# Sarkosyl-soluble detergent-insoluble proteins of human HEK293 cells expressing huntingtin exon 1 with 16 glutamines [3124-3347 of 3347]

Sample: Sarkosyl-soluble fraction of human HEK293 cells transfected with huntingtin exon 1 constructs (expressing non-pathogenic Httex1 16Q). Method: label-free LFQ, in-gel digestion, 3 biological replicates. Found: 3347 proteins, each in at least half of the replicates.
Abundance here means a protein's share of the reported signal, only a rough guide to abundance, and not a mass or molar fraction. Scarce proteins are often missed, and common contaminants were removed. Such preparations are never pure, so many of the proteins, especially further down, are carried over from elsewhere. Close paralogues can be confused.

| rank | gene | protein name | share (ppm) | usual location |
| --- | --- | --- | --- | --- |
| 3124 | RER1 | Protein RER1 | 2.3 | Golgi |
| 3125 | HMMR | Hyaluronan mediated motility receptor | 2.3 | cell surface and cytoplasm |
| 3126 | USP6NL | USP6 N-terminal-like protein | 2.3 | Golgi and cytoplasmic vesicle |
| 3127 | PAFAH1B3 | Platelet-activating factor acetylhydrolase IB subunit alpha1 | 2.3 | cytoplasm |
| 3128 | LAMP2 | Lysosome-associated membrane glycoprotein 2 | 2.3 | lysosome and endosome membrane |
| 3129 | CDK5RAP3 | CDK5 regulatory subunit-associated protein 3 | 2.2 | endoplasmic reticulum and cytoplasm |
| 3130 | TFE3 | Transcription factor E3 | 2.2 | cytoplasm and cytosol |
| 3131 | SGO2 | Shugoshin 2 | 2.2 | nucleus and chromosome |
| 3132 | ASF1B | Histone chaperone ASF1B | 2.2 | nucleus and cytoplasm |
| 3133 | EMX1 | Homeobox protein EMX1 | 2.2 | nucleus and cytoplasm |
| 3134 | TAF11 | Transcription initiation factor TFIID subunit 11 | 2.2 | nucleus |
| 3135 | CD81 | CD81 antigen | 2.2 | cell membrane and basolateral cell membrane |
| 3136 | HTRA2 | Serine protease HTRA2, mitochondrial | 2.2 | mitochondrion and endoplasmic reticulum |
| 3137 | IFRD1 | Interferon-related developmental regulator 1 | 2.2 |  |
| 3138 | DYNC1I2 | Cytoplasmic dynein 1 intermediate chain 2 | 2.2 | cytoplasm and cytoskeleton |
| 3139 | CEP120 | Centrosomal protein of 120 kDa | 2.2 | cytoplasm and cytoskeleton |
| 3140 | UQCRC2 | Cytochrome b-c1 complex subunit 2, mitochondrial | 2.2 | mitochondrion |
| 3141 | AAR2 | Protein AAR2 homolog | 2.2 |  |
| 3142 | COPG1 | Coatomer subunit gamma-1 | 2.2 | cytoplasm and Golgi |
| 3143 | PECR | Peroxisomal trans-2-enoyl-CoA reductase | 2.2 | peroxisome |
| 3144 | DAAM1 | Disheveled-associated activator of morphogenesis 1 | 2.2 | cytoplasm and cytoskeleton |
| 3145 | DNAJC16 | DnaJ homolog subfamily C member 16 | 2.2 | endoplasmic reticulum |
| 3146 | SLAIN2 | SLAIN motif-containing protein 2 | 2.2 | cytoplasm and cytoskeleton |
| 3147 | GAP43 | Neuromodulin | 2.2 | cell membrane and cell projection |
| 3148 | SUPT3H | Transcription initiation protein SPT3 homolog | 2.2 | nucleus |
| 3149 | WBP4 | WW domain-binding protein 4 | 2.2 | nucleus |
| 3150 | PPP2R5C | Serine/threonine-protein phosphatase 2A 56 kDa regulatory subunit gamma isoform | 2.2 | nucleus and chromosome |
| 3151 | BCL11A | BCL11 transcription factor A | 2.2 | cytoplasm and nucleus |
| 3152 | HSD17B11 | Estradiol 17-beta-dehydrogenase 11 | 2.2 | endoplasmic reticulum and lipid droplet |
| 3153 | NAPA | Alpha-soluble NSF attachment protein | 2.2 | cell membrane |
| 3154 | JPT2 | Jupiter microtubule associated homolog 2 | 2.2 | cytoplasm and nucleus |
| 3155 | SKP2 | S-phase kinase-associated protein 2 | 2.2 | cytoplasm and nucleus |
| 3156 | SLX4IP | Protein SLX4IP | 2.2 |  |
| 3157 | ZBTB14 | Zinc finger and BTB domain-containing protein 14 | 2.2 | nucleus |
| 3158 | SEC63 | Translocation protein SEC63 homolog | 2.2 | endoplasmic reticulum |
| 3159 | CDC7 | Cell division cycle 7-related protein kinase | 2.1 | nucleus |
| 3160 | UBE2T | Ubiquitin-conjugating enzyme E2 T | 2.1 | nucleus |
| 3161 | NCDN | Neurochondrin | 2.1 | cytoplasm and cytosol |
| 3162 | PPM1D | Protein phosphatase 1D | 2.1 | nucleus and cytoplasm |
| 3163 | SELENOS | Selenoprotein S | 2.1 | endoplasmic reticulum and cytoplasm |
| 3164 | SQSTM1 | Sequestosome-1 | 2.1 | cytoplasmic vesicle and autophagosome |
| 3165 | DYNC2I1 | Cytoplasmic dynein 2 intermediate chain 1 | 2.1 | cell projection and cilium |
| 3166 | STK4/STK3 | Serine/threonine-protein kinase 4 | 2.1 | cytoplasm and nucleus |
| 3167 | VAMP3/VAMP2 | Vesicle-associated membrane protein 3 | 2.1 | early endosome membrane and recycling endosome membrane |
| 3168 | LTA4H | Leukotriene A-4 hydrolase | 2.1 | cytoplasm |
| 3169 | RHOG | Rho-related GTP-binding protein RhoG | 2.1 | cell membrane |
| 3170 | ZKSCAN1 | Zinc finger protein with KRAB and SCAN domains 1 | 2.1 | nucleus |
| 3171 | RBPMS2 | RNA-binding protein with multiple splicing 2 | 2.1 | cytoplasm and nucleus |
| 3172 | PKN2 | Serine/threonine-protein kinase N2 | 2.1 | cytoplasm and nucleus |
| 3173 | FKBP5 | Peptidyl-prolyl cis-trans isomerase FKBP5 | 2.1 | cytoplasm and nucleus |
| 3174 | BAX | Apoptosis regulator BAX | 2.1 | mitochondrion and cytoplasm |
| 3175 | GUF1 | Translation factor GUF1, mitochondrial | 2.1 | mitochondrion |
| 3176 | ZDHHC5 | Palmitoyltransferase ZDHHC5 | 2.1 | cell membrane and synapse |
| 3177 | PPP6R3 | Serine/threonine-protein phosphatase 6 regulatory subunit 3 | 2.1 | cytoplasm and nucleus |
| 3178 | RAB9A | Ras-related protein Rab-9A | 2.1 | cell membrane and endoplasmic reticulum |
| 3179 | RNASEH1 | Ribonuclease H1 | 2.1 | cytoplasm |
| 3180 | GSTO1 | Glutathione S-transferase omega-1 | 2.1 | cytoplasm and cytosol |
| 3181 | VPS4A | Vacuolar protein sorting-associated protein 4A | 2.1 | late endosome membrane and midbody |
| 3182 | TBC1D31 | TBC1 domain family member 31 | 2 | cytoplasm and cytoskeleton |
| 3183 | CAMSAP3 | Calmodulin-regulated spectrin-associated protein 3 | 2 | cytoplasm and cytoskeleton |
| 3184 | MBNL3 | Muscleblind-like protein 3 | 2 | nucleus and cytoplasm |
| 3185 | NFKBIL1 | NF-kappa-B inhibitor-like protein 1 | 2 | nucleus |
| 3186 | TRAF4 | TNF receptor-associated factor 4 | 2 | cytoplasm and nucleus |
| 3187 | ZNF280D | Zinc finger protein 280D | 2 | nucleus |
| 3188 | DUSP12 | Dual specificity protein phosphatase 12 | 2 | nucleus and cytoplasm |
| 3189 | RNF170 | E3 ubiquitin-protein ligase RNF170 | 2 | endoplasmic reticulum |
| 3190 | TNPO2 | Transportin-2 | 2 | cytoplasm and nucleus |
| 3191 | PLCB3 | 1-phosphatidylinositol 4,5-bisphosphate phosphodiesterase beta-3 | 2 | cytoplasm and membrane |
| 3192 | POLR3E | DNA-directed RNA polymerase III subunit RPC5 | 2 | nucleus |
| 3193 | SNRNP25 | U11/U12 small nuclear ribonucleoprotein 25 kDa protein | 2 | nucleus |
| 3194 | MTX1 | Metaxin-1 | 1.9 | membrane and mitochondrion |
| 3195 | EFR3B | Protein EFR3 homolog B | 1.9 | cell membrane and cytoplasm |
| 3196 | LGALS1 | Galectin-1 | 1.9 | secreted and extracellular space |
| 3197 | RMDN1 | Regulator of microtubule dynamics protein 1 | 1.9 | cytoplasm and cytoskeleton |
| 3198 | HECA | Headcase protein homolog | 1.9 |  |
| 3199 | CAMKV | CaM kinase-like vesicle-associated protein | 1.9 | cell membrane and cytoplasmic vesicle membrane |
| 3200 | PGRMC2 | Membrane-associated progesterone receptor component 2 | 1.9 | membrane and nucleus |
| 3201 | TPD52L2 | Tumor protein D54 | 1.9 |  |
| 3202 | PSMB4 | Proteasome subunit beta type-4 | 1.9 | cytoplasm and nucleus |
| 3203 | PEA15 | Astrocytic phosphoprotein PEA-15 | 1.9 | cytoplasm |
| 3204 | PAX3 | Paired box protein Pax-3 | 1.9 | nucleus |
| 3205 | REXO1 | RNA exonuclease 1 homolog | 1.9 | nucleus |
| 3206 | CEP41 | Centrosomal protein of 41 kDa | 1.9 | cytoplasm and cytoskeleton |
| 3207 | CTNNAL1 | Alpha-catulin | 1.8 | cytoplasm and cytoskeleton |
| 3208 | CYFIP2 | Cytoplasmic FMR1-interacting protein 2 | 1.8 | cytoplasm and nucleus |
| 3209 | BAIAP2L1 | BAR/IMD domain-containing adapter protein 2-like 1 | 1.8 | cytoplasm and cytoskeleton |
| 3210 | GPR89A/GPR89B | Golgi pH regulator A | 1.8 | Golgi |
| 3211 | PRKACB | cAMP-dependent protein kinase catalytic subunit beta | 1.8 | cytoplasm and cell membrane |
| 3212 | RNF214 | RING finger protein 214 | 1.8 |  |
| 3213 | CLN6 | Ceroid-lipofuscinosis neuronal protein 6 | 1.8 | endoplasmic reticulum |
| 3214 | MRPL24 | Large ribosomal subunit protein uL24m | 1.8 | mitochondrion |
| 3215 | RRM1 | Ribonucleoside-diphosphate reductase large subunit | 1.8 | cytoplasm |
| 3216 | BRMS1 | Breast cancer metastasis-suppressor 1 | 1.8 | nucleus and cytoplasm |
| 3217 | ASNS | Asparagine synthetase [glutamine-hydrolyzing] | 1.8 |  |
| 3218 | PTPA | Serine/threonine-protein phosphatase 2A activator | 1.8 | cytoplasm and nucleus |
| 3219 | POLR3H | DNA-directed RNA polymerase III subunit RPC8 | 1.8 | nucleus |
| 3220 | GTPBP2 | GTP-binding protein 2 | 1.8 |  |
| 3221 | DNAJC21 | DnaJ homolog subfamily C member 21 | 1.8 | cytoplasm and nucleus |
| 3222 | LRRFIP2 | Leucine-rich repeat flightless-interacting protein 2 | 1.7 |  |
| 3223 | CALU | Calumenin | 1.7 | endoplasmic reticulum and Golgi |
| 3224 | TUBGCP4 | Gamma-tubulin complex component 4 | 1.7 | cytoplasm and cytoskeleton |
| 3225 | ZNF277 | Zinc finger protein 277 | 1.7 | nucleus |
| 3226 | DNAJC3 | DnaJ homolog subfamily C member 3 | 1.7 | endoplasmic reticulum |
| 3227 | XRCC4 | DNA repair protein XRCC4 | 1.7 | nucleus and chromosome |
| 3228 | FAM193A | Protein FAM193A | 1.7 |  |
| 3229 | TIPRL | TIP41-like protein | 1.7 | cytoplasm |
| 3230 | PARG | Poly(ADP-ribose) glycohydrolase | 1.7 | nucleus and cytoplasm |
| 3231 | ERICH5 | Glutamate-rich protein 5 | 1.7 |  |
| 3232 | KLF13 | Krueppel-like factor 13 | 1.7 | nucleus |
| 3233 | LRRC8A | Volume-regulated anion channel subunit LRRC8A | 1.7 | cell membrane and lysosome |
| 3234 | ELAC2 | Zinc phosphodiesterase ELAC protein 2 | 1.7 | mitochondrion and nucleus |
| 3235 | RTN4 | Reticulon-4 | 1.7 | endoplasmic reticulum and cell membrane |
| 3236 | VPS28 | Vacuolar protein sorting-associated protein 28 homolog | 1.7 | cell membrane and late endosome membrane |
| 3237 | APOBEC3B | DNA dC->dU-editing enzyme APOBEC-3B | 1.7 | nucleus |
| 3238 | AAMP | Angio-associated migratory cell protein | 1.6 | cell membrane and cytoplasm |
| 3239 | FLYWCH2 | FLYWCH family member 2 | 1.6 |  |
| 3240 | CASZ1 | Zinc finger protein castor homolog 1 | 1.6 | nucleus |
| 3241 | HOXC13 | Homeobox protein Hox-C13 | 1.6 | nucleus |
| 3242 | NPLOC4 | Nuclear protein localization protein 4 homolog | 1.6 | cytoplasm and cytosol |
| 3243 | TATDN3 | Deoxyribonuclease TATDN3 | 1.6 | nucleus |
| 3244 | HIP1 | Huntingtin-interacting protein 1 | 1.6 | cytoplasm and nucleus |
| 3245 | ING1 | Inhibitor of growth protein 1 | 1.6 | nucleus |
| 3246 | MRPL21 | Large ribosomal subunit protein bL21m | 1.6 | mitochondrion |
| 3247 | LRRC41 | Leucine-rich repeat-containing protein 41 | 1.6 |  |
| 3248 | FIS1 | Mitochondrial fission 1 protein | 1.6 | mitochondrion and peroxisome |
| 3249 | PRKCSH | Glucosidase 2 subunit beta | 1.6 | endoplasmic reticulum |
| 3250 | ATP2A2 | Sarcoplasmic/endoplasmic reticulum calcium ATPase 2 | 1.6 | endoplasmic reticulum and sarcoplasmic reticulum membrane |
| 3251 | KLF3 | Krueppel-like factor 3 | 1.6 | nucleus |
| 3252 | OXSR1 | Serine/threonine-protein kinase OSR1 | 1.6 | cytoplasm |
| 3253 | MAIP1 | m-AAA protease-interacting protein 1, mitochondrial | 1.6 | mitochondrion |
| 3254 | POLR3D | DNA-directed RNA polymerase III subunit RPC4 | 1.6 | nucleus |
| 3255 | MAD2L1BP | MAD2L1-binding protein | 1.6 | nucleus and cytoplasm |
| 3256 | PDCL3 | Phosducin-like protein 3 | 1.6 | cytoplasm and perinuclear region |
| 3257 | GTF2E1 | General transcription factor IIE subunit 1 | 1.6 | nucleus |
| 3258 | DBR1 | Lariat debranching enzyme | 1.5 | nucleus |
| 3259 | RAB13 | Ras-related protein Rab-13 | 1.5 | cell membrane and cytoplasmic vesicle membrane |
| 3260 | VCL | Vinculin | 1.5 | cell membrane and cell junction |
| 3261 | NAIF1 | Nuclear apoptosis-inducing factor 1 | 1.5 | nucleus |
| 3262 | KNSTRN | Small kinetochore-associated protein | 1.5 | nucleus and chromosome |
| 3263 | CYRIB | CYFIP-related Rac1 interactor B | 1.5 | membrane and mitochondrion |
| 3264 | JCAD | Junctional cadherin 5-associated protein | 1.5 | cell junction and adherens junction |
| 3265 | ORC6 | Origin recognition complex subunit 6 | 1.5 | nucleus |
| 3266 | PDHX | Pyruvate dehydrogenase protein X component, mitochondrial | 1.5 | mitochondrion |
| 3267 | ECHDC1 | Ethylmalonyl-CoA decarboxylase | 1.5 | cytoplasm and cytosol |
| 3268 | EYA3 | Protein phosphatase EYA3 | 1.5 | cytoplasm and nucleus |
| 3269 | EPB41L5 | Band 4.1-like protein 5 | 1.5 | cytoplasm and cell junction |
| 3270 | DIABLO | Diablo IAP-binding mitochondrial protein | 1.4 | mitochondrion and cytoplasm |
| 3271 | PPA2 | Inorganic pyrophosphatase 2, mitochondrial | 1.4 | mitochondrion |
| 3272 | TFPT | TCF3 fusion partner | 1.4 | nucleus |
| 3273 | G2E3 | G2/M phase-specific E3 ubiquitin-protein ligase | 1.4 | nucleus and nucleolus |
| 3274 | ZBTB39 | Zinc finger and BTB domain-containing protein 39 | 1.4 | nucleus |
| 3275 | RTN4RL2 | Reticulon-4 receptor-like 2 | 1.4 | cell membrane and membrane raft |
| 3276 | MED26 | Mediator of RNA polymerase II transcription subunit 26 | 1.4 | nucleus |
| 3277 | SLC25A17 | Peroxisomal membrane protein PMP34 | 1.4 | cytoplasm and peroxisome |
| 3278 | YKT6 | Synaptobrevin homolog YKT6 | 1.4 | cytoplasm and cytosol |
| 3279 | TXNL1 | Thioredoxin-like protein 1 | 1.4 | cytoplasm and nucleus |
| 3280 | HADH | Hydroxyacyl-coenzyme A dehydrogenase, mitochondrial | 1.4 | mitochondrion |
| 3281 | APC | Adenomatous polyposis coli protein | 1.4 | cell junction and adherens junction |
| 3282 | HAUS4 | HAUS augmin-like complex subunit 4 | 1.4 | cytoplasm and cytoskeleton |
| 3283 | HIBCH | 3-hydroxyisobutyryl-CoA hydrolase, mitochondrial | 1.3 | mitochondrion |
| 3284 | LIN37 | Protein lin-37 homolog | 1.3 |  |
| 3285 | MEAK7 | MTOR-associated protein MEAK7 | 1.3 | membrane and cytoplasm |
| 3286 | GAK | Cyclin-G-associated kinase | 1.3 | cytoplasm and perinuclear region |
| 3287 | SMYD3 | Histone-lysine N-methyltransferase SMYD3 | 1.3 | cytoplasm and nucleus |
| 3288 | MCU | Calcium uniporter protein, mitochondrial | 1.2 | mitochondrion |
| 3289 | CEP72 | Centrosomal protein of 72 kDa | 1.2 | cytoplasm and cytoskeleton |
| 3290 | AFF1 | AF4/FMR2 family member 1 | 1.2 | nucleus |
| 3291 | NUFIP1 | FMR1-interacting protein NUFIP1 | 1.2 | nucleus |
| 3292 | CSPP1 | Centrosome and spindle pole-associated protein 1 | 1.2 | cytoplasm and cytoskeleton |
| 3293 | NSDHL | Sterol-4-alpha-carboxylate 3-dehydrogenase, decarboxylating | 1.2 | endoplasmic reticulum and lipid droplet |
| 3294 | NEO1 | Neogenin | 1.2 | cell membrane |
| 3295 | ERF | ETS domain-containing transcription factor ERF | 1.2 | nucleus |
| 3296 | PAK4 | Serine/threonine-protein kinase PAK 4 | 1.2 | cytoplasm |
| 3297 | SNX27 | Sorting nexin-27 | 1.2 | early endosome membrane and cytoplasm |
| 3298 | ARL3 | ADP-ribosylation factor-like protein 3 | 1.2 | Golgi and cytoplasm |
| 3299 | TEF | Thyrotroph embryonic factor | 1.2 | nucleus |
| 3300 | COPZ1 | Coatomer subunit zeta-1 | 1.2 | cytoplasm and Golgi |
| 3301 | GPANK1 | G patch domain and ankyrin repeat-containing protein 1 | 1.2 |  |
| 3302 | SALL2 | Sal-like protein 2 | 1.2 | nucleus |
| 3303 | JARID2 | Protein Jumonji | 1.1 | nucleus |
| 3304 | AMMECR1L | AMMECR1-like protein | 1.1 |  |
| 3305 | EP400P1 | Putative EP400-like protein | 1.1 |  |
| 3306 | MRPS30 | Large ribosomal subunit protein mL65 | 1.1 | mitochondrion |
| 3307 | GRHPR | Glyoxylate reductase/hydroxypyruvate reductase | 1.1 |  |
| 3308 | MLX | Max-like protein X | 1.1 | cytoplasm and nucleus |
| 3309 | RTN3 | Reticulon-3 | 1.1 | endoplasmic reticulum and Golgi |
| 3310 | HDHD5 | Haloacid dehalogenase-like hydrolase domain-containing 5 | 1.1 |  |
| 3311 | CDC45 | Cell division control protein 45 homolog | 1.1 | nucleus and chromosome |
| 3312 | ZNF516 | Zinc finger protein 516 | 1.1 | nucleus |
| 3313 | POT1 | Protection of telomeres protein 1 | 1.1 | nucleus and chromosome |
| 3314 | INTS6L | Integrator complex subunit 6-like | 1.1 |  |
| 3315 | NFU1 | NFU1 iron-sulfur cluster scaffold homolog, mitochondrial | 1 | mitochondrion and cytoplasm |
| 3316 | MCTS2 | Malignant T-cell-amplified sequence 2 | 1 | cytoplasm |
| 3317 | METTL15 | 12S rRNA N(4)-cytidine methyltransferase METTL15 | 1 | mitochondrion |
| 3318 | TSR2 | Pre-rRNA-processing protein TSR2 homolog | 1 |  |
| 3319 | PLPP3 | Phospholipid phosphatase 3 | 1 | cell membrane and basolateral cell membrane |
| 3320 | MMS22L | Protein MMS22-like | 1 | nucleus and chromosome |
| 3321 | BTRC | F-box/WD repeat-containing protein 1A | 0.99 | cytoplasm and nucleus |
| 3322 | RPTOR | Regulatory-associated protein of mTOR | 0.98 | lysosome and cytoplasm |
| 3323 | TTC19 | Tetratricopeptide repeat protein 19, mitochondrial | 0.95 | mitochondrion |
| 3324 | RITA1 | RBPJ-interacting and tubulin-associated protein 1 | 0.94 | cytoplasm and nucleus |
| 3325 | LIMS1/LIMS3 | LIM and senescent cell antigen-like-containing domain protein 1 | 0.93 | cell junction and focal adhesion |
| 3326 | TBRG1 | Transforming growth factor beta regulator 1 | 0.9 | nucleus |
| 3327 | GALNT2 | Polypeptide N-acetylgalactosaminyltransferase 2 | 0.88 | Golgi and secreted |
| 3328 | AP1G1 | AP-1 complex subunit gamma-1 | 0.88 | Golgi and cytoplasmic vesicle |
| 3329 | PDXK | Pyridoxal kinase | 0.87 | cytoplasm and cytosol |
| 3330 | RPIA | Ribose-5-phosphate isomerase | 0.87 |  |
| 3331 | CASP8AP2 | CASP8-associated protein 2 | 0.86 | cytoplasm and nucleus |
| 3332 | TRIM33 | E3 ubiquitin-protein ligase TRIM33 | 0.83 | nucleus |
| 3333 | NET1 | Neuroepithelial cell-transforming gene 1 protein | 0.83 | cytoplasm and nucleus |
| 3334 | ZNF451 | E3 SUMO-protein ligase ZNF451 | 0.82 | nucleus and pml body |
| 3335 | TXNDC12 | Thioredoxin domain-containing protein 12 | 0.8 | endoplasmic reticulum |
| 3336 | OVCA2 | Esterase OVCA2 | 0.8 |  |
| 3337 | CCDC43 | Coiled-coil domain-containing protein 43 | 0.71 |  |
| 3338 | MMAB | Corrinoid adenosyltransferase MMAB | 0.71 | mitochondrion |
| 3339 | RNF11 | RING finger protein 11 | 0.66 | early endosome and recycling endosome |
| 3340 | RNGTT | mRNA-capping enzyme | 0.66 | nucleus |
| 3341 | INPP5K | Inositol polyphosphate 5-phosphatase K | 0.66 | endoplasmic reticulum and cytoplasm |
| 3342 | TOMM40 | Mitochondrial import receptor subunit TOM40 homolog | 0.65 | mitochondrion |
| 3343 | KIAA2013 | Uncharacterized protein KIAA2013 | 0.59 | membrane |
| 3344 | TTC7A | Tetratricopeptide repeat protein 7A | 0.57 | cytoplasm and cell membrane |
| 3345 | DCAF1 | DDB1- and CUL4-associated factor 1 | 0.54 | cytoplasm and nucleus |
| 3346 | TIMMDC1 | Complex I assembly factor TIMMDC1, mitochondrial | 0.5 | mitochondrion |
| 3347 | DNAJC1 | DnaJ homolog subfamily C member 1 | 0.47 | endoplasmic reticulum and nucleus |